Proximity-labelling partners of gamma1-COP versus an Ago2 control in mouse P19 cells

Mouse P19 embryonal carcinoma cells lacking endogenous gamma1-COP were rescued with gamma1-COP fused to ultraID, a small, fast biotin ligase that tags proteins within a few nanometres. Gamma1-COP is a subunit of coatomer, the coat of COPI vesicles that carry cargo within the Golgi and back to the endoplasmic reticulum. After 4 h of biotin labelling, biotinylated proteins were captured on streptavidin beads and compared with pull-downs from cells expressing ultraID fused to the unrelated protein Ago2.

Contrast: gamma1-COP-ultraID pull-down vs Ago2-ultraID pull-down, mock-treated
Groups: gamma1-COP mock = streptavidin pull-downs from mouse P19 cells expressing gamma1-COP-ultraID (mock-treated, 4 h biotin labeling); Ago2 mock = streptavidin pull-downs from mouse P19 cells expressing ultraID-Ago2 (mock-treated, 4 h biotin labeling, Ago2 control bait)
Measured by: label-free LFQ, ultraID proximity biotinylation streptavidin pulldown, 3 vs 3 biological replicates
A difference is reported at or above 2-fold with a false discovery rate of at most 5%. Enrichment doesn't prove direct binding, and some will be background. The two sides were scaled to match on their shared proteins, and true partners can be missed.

Of 206 proteins compared, 53 were enriched.

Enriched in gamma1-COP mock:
Coatomer subunit beta' (Copb2) [O55029]: 290×, 3/3 agree; Protein RCC2 (Rcc2) [Q8BK67]: 14×, 3/3 agree; Peroxiredoxin-1 (Prdx1) [P35700]: 7.2×, 3/3 agree; Actin, cytoplasmic 2 (Actb) [Q3U939]: 5.7×, 2/2 agree; V-type proton ATPase subunit F (Atp6v1f) [Q9D1K2]: 3.6×, 2/2 agree; Phosphoglycerate kinase 1 (Pgk1) [P09411]: 3.4×, 3/3 agree; Arfaptin-1 (Arfip1) [G5E8V9]: 3.3×, 3/3 agree; Non-selective voltage-gated ion channel VDAC3 (Vdac3) [Q60931]: 3.2×, 3/3 agree; RNA-binding protein FUS (Fus) [P56959]: 3.2×, 3/3 agree; Gamma actin-like protein (Actg1) [Q9QZ83]: 2.8×, 3/3 agree; Non-selective voltage-gated ion channel VDAC2 (Vdac2) [Q60930]: 2.7×, 3/3 agree; Small ribosomal subunit protein uS9 (Rps16) [P14131]: 2.7×, 3/3 agree; Actin, alpha skeletal muscle (Acta1/Actc1/Actg2) [P68134]: 2.7×, 3/3 agree.
L-lactate dehydrogenase A chain (Ldha) [P06151]: 2.6×, 3/3 agree; Queuine tRNA-ribosyltransferase catalytic subunit 1 (Qtrt1) [Q9JMA2]: 2.4×, 3/3 agree; Glyceraldehyde-3-phosphate dehydrogenase (Gapdh) [P16858]: 2.3×, 3/3 agree; Tether containing UBX domain for GLUT4 (Aspscr1) [Q8VBT9]: 2.3×, 3/3 agree; Pyruvate kinase PKM (Pkm) [P52480]: 2.2×, 3/3 agree; Elongation factor 2 (Eef2) [P58252]: 2.1×, 3/3 agree.

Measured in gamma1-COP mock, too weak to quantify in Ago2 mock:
Coatomer subunit alpha (Copa) [Q8CIE6]: 3/3 replicates; Coatomer subunit gamma-1 (Copg1) [Q9QZE5]: 3/3 replicates; Coatomer subunit beta (Copb1) [Q9JIF7]: 3/3 replicates; Golgin B1 (Golgb1) [E9PVZ8]: 3/3 replicates; Coatomer subunit delta (Arcn1) [Q5XJY5]: 3/3 replicates; Emerin (Emd) [O08579]: 3/3 replicates; GRIP and coiled-coil domain-containing protein 1 (Gcc1) [Q9D4H2]: 3/3 replicates; ADP-ribosylation factor GTPase-activating protein 2 (Arfgap2) [Q99K28]: 3/3 replicates; N-terminal kinase-like protein (Scyl1) [Q9EQC5]: 3/3 replicates; Coatomer subunit zeta-1 (Copz1) [P61924]: 3/3 replicates.
Alpha-tocopherol transfer protein-like (Ttpal) [Q9D3D0]: 3/3 replicates; TATA element modulatory factor (Tmf1) [B9EKI3]: 3/3 replicates; Golgi SNAP receptor complex member 1 (Gosr1) [O88630]: 3/3 replicates; Triosephosphate isomerase (Tpi1) [P17751]: 3/3 replicates; Rab3 GTPase-activating protein non-catalytic subunit (Rab3gap2) [Q8BMG7]: 3/3 replicates; Ubiquitin-60S ribosomal protein L40 (Ubc) [A0A0A6YW67]: 3/3 replicates; Thioredoxin (Txn) [P10639]: 3/3 replicates; Syntaxin-5 (Stx5) [Q8K1E0]: 3/3 replicates; ADP-ribosylation factor GTPase-activating protein 1 (Arfgap1) [Q9EPJ9]: 3/3 replicates; Protein-associating with the carboxyl-terminal domain of ezrin (Scyl3) [Q9DBQ7]: 3/3 replicates.
Vacuolar protein sorting-associated protein 51 homolog (Vps51) [Q3UVL4]: 3/3 replicates; Thyroid hormone receptor interactor 11 (Trip11) [E9Q512]: 3/3 replicates; Serine/threonine-protein phosphatase 2A 55 kDa regulatory subunit B alpha isoform (Ppp2r2a/Ppp2r2d) [Q6P1F6]: 3/3 replicates; Copper-transporting ATPase 1 (Atp7a) [Q64430]: 3/3 replicates; GRIP and coiled-coil domain-containing protein 2 (Gcc2) [Q8CHG3]: 3/3 replicates; Oligophrenin-1 (Ophn1) [Q99J31]: 3/3 replicates; Sec1 family domain-containing protein 1 (Scfd1) [Q8BRF7]: 3/3 replicates; Golgi-specific brefeldin A-resistance guanine nucleotide exchange factor 1 (Gbf1) [Q6DFZ1]: 3/3 replicates; Protein arginine N-methyltransferase 1 (Prmt1) [Q9JIF0]: 3/3 replicates; MAP7 domain-containing protein 3 (Map7d3) [A2AEY4]: 3/3 replicates.
Septin-6 (Septin6) [Q9R1T4]: 3/3 replicates; Eukaryotic translation initiation factor 2 subunit 3, X-linked (Eif2s3x) [Q9Z0N1]: 3/3 replicates; Inositol monophosphatase 1 (Impa1) [O55023]: 3/3 replicates; Spectrin beta chain, non-erythrocytic 1 (Sptbn1) [Q62261]: 3/3 replicates.

Other coatomer subunits (Copa, Copb1, Copb2, Arcn1, Copz1) dominate the gamma1-COP side, together with Golgi tethers such as Golgb1, Gcc1, Tmf1 and Trip11, the Golgi SNARE Gosr1 and the COPI-associated ArfGAP2. The modest enrichment of abundant glycolytic enzymes, actins, Eef2 and the ribosomal protein Rps16 probably reflects differences in nonspecific background between the two baits rather than true neighbours.